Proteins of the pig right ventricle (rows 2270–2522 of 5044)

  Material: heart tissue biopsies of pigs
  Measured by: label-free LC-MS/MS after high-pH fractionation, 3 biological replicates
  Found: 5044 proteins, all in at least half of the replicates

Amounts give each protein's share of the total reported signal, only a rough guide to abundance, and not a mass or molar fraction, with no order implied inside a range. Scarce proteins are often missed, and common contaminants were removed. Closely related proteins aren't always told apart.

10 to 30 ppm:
AASDHPPT (aminoadipate-semialdehyde dehydrogenase-phosphopantetheinyl transferase); ABCA9 (Uncharacterized protein); ABHD6 (abhydrolase domain containing 6); ABR (active BCR-related); ABRAXAS2 (family with sequence similarity 175, member B); ACAA1 (Uncharacterized protein); ACAD11 (acyl-CoA dehydrogenase family, member 11); ACBD3 (acyl-CoA binding domain containing 3); ACOT4 (acyl-CoA thioesterase 4); ACOX2 (acyl-CoA oxidase 2, branched chain); ACTR10 (Actin-related protein 10); ADA (adenosine deaminase); AGFG1 (ArfGAP with FG repeats 1); AGFG2 (ArfGAP with FG repeats 2); AGPAT5 (Sus scrofa 1-acylglycerol-3-phosphate O-acyltransferase 5 (lysophosphatidic acid acyltransferase, epsilon) (AGPAT5), mRNA.); AGT (angiotensinogen (serpin peptidase inhibitor, clade A, member 8)); AKT1S1 (AKT1 substrate 1 (proline-rich)); ANPEP (Sus scrofa alanyl (membrane) aminopeptidase (ANPEP), mRNA.); AP2A2 (adaptor-related protein complex 2, alpha 2 subunit).
ARFGAP3 (ADP-ribosylation factor GTPase activating protein 3); ARFIP1 (ADP-ribosylation factor interacting protein 1); ARHGAP35 (Rho GTPase activating protein 35); ARHGEF1 (Rho guanine nucleotide exchange factor (GEF) 1); ARPC1B (actin related protein 2/3 complex, subunit 1B, 41kDa); ASS1 (argininosuccinate synthase 1); ATL3 (Uncharacterized protein); ATP6V1F (ATPase, H+ transporting, lysosomal 14kDa, V1 subunit F); ATP6V1H (ATPase, H+ transporting, lysosomal 50/57kDa, V1 subunit H); BICD2 (Uncharacterized protein); BIN1 (bridging integrator 1); BRD4 (bromodomain containing 4); CARM1 (coactivator-associated arginine methyltransferase 1); CD151 (CD151 molecule (Raph blood group)); CDK3; CDK5RAP3 (CDK5 regulatory subunit associated protein 3); CHMP2A (charged multivesicular body protein 2A); CHTOP (Sus scrofa chromatin target of PRMT1 (CHTOP), mRNA.); CNN2 (calponin 2).
CNOT1 (CCR4-NOT transcription complex, subunit 1); COL6A5 (collagen, type VI, alpha 5); COMMD6 (TBC1 domain family, member 4); COPG2 (Coatomer subunit gamma); CPPED1 (calcineurin-like phosphoesterase domain containing 1); CPSF6 (cleavage and polyadenylation specificity factor subunit 6); CRELD1 (cysteine-rich with EGF-like domains 1); CSNK1A1 (Casein kinase I isoform alpha); CSTF2T (cleavage stimulation factor, 3 pre-RNA, subunit 2, 64kDa, tau variant); CTAGE5 (Uncharacterized protein); CUL3 (Uncharacterized protein); CUX1 (cut-like homeobox 1); CXADR; CYFIP2 (cytoplasmic FMR1 interacting protein 2); DCAKD (dephospho-CoA kinase domain containing); DCUN1D1 (DCN1, defective in cullin neddylation 1, domain containing 1); DDX21 (DEAD (Asp-Glu-Ala-Asp) box helicase 21); DGKZ (diacylglycerol kinase, zeta); DIS3L2 (DIS3-like exonuclease 2).
DNAJB11 (DnaJ (Hsp40) homolog, subfamily B, member 11); DNAJB2 (DnaJ (Hsp40) homolog, subfamily B, member 2); DNAJC13 (DnaJ (Hsp40) homolog, subfamily C, member 13); DNMT1 (DNA (cytosine-5-)-methyltransferase 1); DRG1 (developmentally regulated GTP binding protein 1); EEF1E1 (Sus scrofa eukaryotic translation elongation factor 1 epsilon 1 (EEF1E1), mRNA.); EIF3K (eukaryotic translation initiation factor 3, subunit K); EMC1 (ER membrane protein complex subunit 1); EML1 (echinoderm microtubule associated protein like 1); ENSSSCG00000000097 (translocase of outer mitochondrial membrane 22 homolog (yeast)); ENSSSCG00000001016 (Uncharacterized protein); ENSSSCG00000001696 (mitochondrial ribosomal protein L14); ENSSSCG00000001799 (Uncharacterized protein); ENSSSCG00000001997 (Uncharacterized protein); ENSSSCG00000002437; ENSSSCG00000002484 (Uncharacterized protein); ENSSSCG00000003347 (mitochondrial ribosomal protein L20); ENSSSCG00000003866 (basic transcription factor 3-like 4); ENSSSCG00000003902 (NOP2/Sun domain family, member 4).
ENSSSCG00000005048 (Uncharacterized protein); ENSSSCG00000007944 (Coronin); ENSSSCG00000008172 (phosducin-like 3); ENSSSCG00000008183 (Uncharacterized protein); ENSSSCG00000009908 (TP53 regulated inhibitor of apoptosis 1); ENSSSCG00000010855 (Pyrroline-5-carboxylate reductase); ENSSSCG00000011062; ENSSSCG00000011466 (Sus scrofa ADP-ribosylation factor 4 (ARF4), mRNA.); ENSSSCG00000012206 (Uncharacterized protein); ENSSSCG00000013720 (Lysosomal alpha-mannosidase); ENSSSCG00000013748 (growth arrest and DNA-damage-inducible, gamma interacting protein 1); ENSSSCG00000015964 (Uncharacterized protein); ENSSSCG00000016795 (Uncharacterized protein); ENSSSCG00000016879 (mitochondrial ribosomal protein S30); ENSSSCG00000017065; ENSSSCG00000020770 (Uncharacterized protein); ENSSSCG00000021029 (Uncharacterized protein); ENSSSCG00000021273 (Uncharacterized protein); ENSSSCG00000021412.
ENSSSCG00000021972 (ubiquitin-like 4A); ENSSSCG00000023044 (Uncharacterized protein); ENSSSCG00000023223 (zinc finger protein 22); ENSSSCG00000024242 (mitochondrial ribosomal protein L54); ENSSSCG00000024292 (Uncharacterized protein); ENSSSCG00000025106 (Uncharacterized protein); ENSSSCG00000025127 (LIM domain 7); ENSSSCG00000025886 (Uncharacterized protein); ENSSSCG00000026022; ENSSSCG00000026076 (Uncharacterized protein); ENSSSCG00000026521 (Uncharacterized protein); ENSSSCG00000028058 (coiled-coil domain containing 69); ENSSSCG00000028391 (protein phosphatase 1, regulatory subunit 13 like); ENSSSCG00000028580 (small integral membrane protein 12); ENSSSCG00000029162; ENSSSCG00000029166 (Uncharacterized protein); ENSSSCG00000029309; ENSSSCG00000029450 (Histone deacetylase); ENSSSCG00000030012 (olfactomedin-like 1).
ENSSSCG00000030731; ENSSSCP00000028931 (septin 5); ERAP1 (endoplasmic reticulum aminopeptidase 1); ERGIC3 (Uncharacterized protein); ERMP1 (endoplasmic reticulum metallopeptidase 1); EXOG (endo/exonuclease (5-3), endonuclease G-like); FABP7 (fatty acid binding protein 7, brain); FAF1 (Uncharacterized protein); FAF2 (Fas associated factor family member 2); FAM114A1 (family with sequence similarity 114, member A1); FAM185A (family with sequence similarity 185, member A); FAM213A (family with sequence similarity 213, member A); FAM53C (Uncharacterized protein); FBLN2 (Uncharacterized protein); FKBP11 (FK506 binding protein 11, 19 kDa); FKBP9 (FK506 binding protein 9, 63 kDa); GABARAPL2 (GABA(A) receptor-associated protein-like 2); GATB (Uncharacterized protein); GBA (Sus scrofa glucosidase, beta, acid (GBA), mRNA.).
GBP4 (Uncharacterized protein); GFPT1 (Sus scrofa glutamine--fructose-6-phosphate transaminase 1 (GFPT1), mRNA.); GLUL (Sus scrofa glutamate-ammonia ligase (GLUL), mRNA.); GNPDA2 (glucosamine-6-phosphate deaminase 2); GOLIM4 (golgi integral membrane protein 4); GSS (glutathione synthetase); GULP1; HBXIP (Uncharacterized protein); HHATL (hedgehog acyltransferase-like); HNRPDL (heterogeneous nuclear ribonucleoprotein D-like); HOMER2 (homer homolog 2 (Drosophila)); HS1BP3 (Uncharacterized protein); HSPA12A (heat shock 70kDa protein 12A); IFIT5 (interferon-induced protein with tetratricopeptide repeats 5); ILKAP (Uncharacterized protein); ITGB2 (Sus scrofa integrin, beta 2 (complement component 3 receptor 3 and 4 subunit) (ITGB2), mRNA.); ITGB5 (integrin, beta 5); JPH3 (junctophilin 3); KDELC1 (Uncharacterized protein).
KIF1C (kinesin family member 1C); KPNA6 (Importin subunit alpha); LGALSL (Uncharacterized protein); LRRC57 (leucine rich repeat containing 57); LSM14A (Uncharacterized protein); LYPLAL1 (lysophospholipase-like 1); LZTFL1 (leucine zipper transcription factor-like 1); MAP1A (microtubule-associated protein 1A); MAP1LC3A (Sus scrofa microtubule-associated protein 1 light chain 3 alpha (MAP1LC3A), mRNA.); MAP2K4 (mitogen-activated protein kinase kinase 4); MAP2K6 (Uncharacterized protein); MAP3K5 (Uncharacterized protein); MCAT (malonyl CoA:ACP acyltransferase (mitochondrial)); MFAP2 (microfibrillar-associated protein 2); MFGE8 (Sus scrofa milk fat globule-EGF factor 8 protein (MFGE8), mRNA.); MGMT (O-6-methylguanine-DNA methyltransferase); MGST3 (Sus scrofa microsomal glutathione S-transferase 3 (MGST3), mRNA.); MOGS (Uncharacterized protein); MRC2 (mannose receptor, C type 2).
MRPS10 (mitochondrial ribosomal protein S10); MRPS11 (mitochondrial ribosomal protein S11); MRPS18B (Small ribosomal subunit protein mS40); MRPS24 (mitochondrial ribosomal protein S24); MRPS28 (mitochondrial ribosomal protein S28); MTFR1L (mitochondrial fission regulator 1-like); NCCRP1 (non-specific cytotoxic cell receptor protein 1 homolog (zebrafish)); NECTIN2 (Sus scrofa poliovirus receptor related 2 (PRR2), mRNA.); NPLOC4 (nuclear protein localization 4 homolog (S. cerevisiae)); NQO1 (NAD(P)H dehydrogenase, quinone 1); NRBP1 (nuclear receptor binding protein 1); NUP155 (nucleoporin 155kDa); NUP93 (nucleoporin 93kDa); OSGEP (O-sialoglycoprotein endopeptidase); P4HA2 (prolyl 4-hydroxylase, alpha polypeptide II); PARS2 (prolyl-tRNA synthetase 2, mitochondrial (putative)); PBDC1 (polysaccharide biosynthesis domain containing 1); PDE3A (phosphodiesterase 3A, cGMP-inhibited); PFDN4 (Sus scrofa prefoldin subunit 4 (PFDN4), mRNA.).
PIP4K2A (phosphatidylinositol-5-phosphate 4-kinase, type II, alpha); PIP4K2B (phosphatidylinositol-5-phosphate 4-kinase, type II, beta); PLCB3 (phospholipase C, beta 3 (phosphatidylinositol-specific)); PPP3CB (protein phosphatase 3, catalytic subunit, beta isozyme); PRAF2 (Sus scrofa PRA1 domain family, member 2 (PRAF2), mRNA.); PRKAB1 (Sus scrofa protein kinase, AMP-activated, beta 1 non-catalytic subunit (PRKAB1), mRNA.); PROC (protein C (inactivator of coagulation factors Va and VIIIa)); PRPSAP1 (phosphoribosyl pyrophosphate synthetase-associated protein 1); PTGFRN; PTPRC (protein tyrosine phosphatase, receptor type, C); PUS1 (pseudouridylate synthase 1); QSOX1 (quiescin Q6 sulfhydryl oxidase 1); RAB5C (RAB5C, member RAS oncogene family); RAB8A (RAB8A, member RAS oncogene family); RAD23A (RAD23 homolog A (S. cerevisiae)); RAE1 (Sus scrofa RAE1 RNA export 1 homolog (S. pombe) (RAE1), mRNA.); RBM3 (Sus scrofa RNA binding motif (RNP1, RRM) protein 3 (RBM3), mRNA.); RNF213 (ring finger protein 213); ROMO1 (reactive oxygen species modulator 1).
RPL26L1 (ribosomal protein L26-like 1); RPN2 (Sus scrofa ribophorin II (RPN2), mRNA.); RPRD1B (regulation of nuclear pre-mRNA domain containing 1B); RPRD2 (regulation of nuclear pre-mRNA domain containing 2); RSL1D1 (ribosomal L1 domain containing 1); S100A16 (Sus scrofa S100 calcium binding protein A16 (S100A16), transcript variant 1, mRNA.); SART1 (squamous cell carcinoma antigen recognized by T cells); SEPW1 (selenoprotein W, 1); SETD3 (SET domain containing 3); SLC20A2 (solute carrier family 20 (phosphate transporter), member 2); SLC2A4 (Solute carrier family 2, facilitated glucose transporter member 4); SLC30A9 (Sus scrofa solute carrier family 30 (zinc transporter), member 9 (SLC30A9), mRNA.); SMAP1 (small ArfGAP 1); SMYD2 (SET and MYND domain containing 2); SNF8 (SNF8, ESCRT-II complex subunit); SNRNP200 (Uncharacterized protein); SNX18 (Uncharacterized protein); SON (SON DNA binding protein); SRP72 (signal recognition particle 72kDa).
SRPRA (Signal recognition particle receptor subunit alpha); STAM (Uncharacterized protein); STAT5B (Sus scrofa signal transducer and activator of transcription 5B (STAT5B), mRNA.); STK26; STRN4 (striatin, calmodulin binding protein 4); STUB1 (STIP1 homology and U-box containing protein 1, E3 ubiquitin protein ligase); STX4 (syntaxin 4); TBCC (Uncharacterized protein); TBCD (tubulin folding cofactor D); TCOF1 (Treacher Collins-Franceschetti syndrome 1); THBS1 (Sus scrofa thrombospondin 1 (THBS1), mRNA.); THBS4; TXNDC9 (thioredoxin domain containing 9); U2AF1 (Splicing factor U2AF 35 kDa subunit); UBE2I (ubiquitin-conjugating enzyme E2I); UCHL5 (Sus scrofa ubiquitin carboxyl-terminal hydrolase L5 (UCHL5), mRNA.); UFC1 (ubiquitin-fold modifier conjugating enzyme 1); UQCC2 (ubiquinol-cytochrome c reductase complex assembly factor 2); UROD (uroporphyrinogen decarboxylase).
VTA1 (vesicle (multivesicular body) trafficking 1); VWF (von Willebrand factor); WDR5 (WD repeat domain 5); ZBP1 (Sus scrofa Z-DNA binding protein 1 (ZBP1), mRNA.); ZC3H15 (zinc finger CCCH-type containing 15); ZNFX1 (Uncharacterized protein).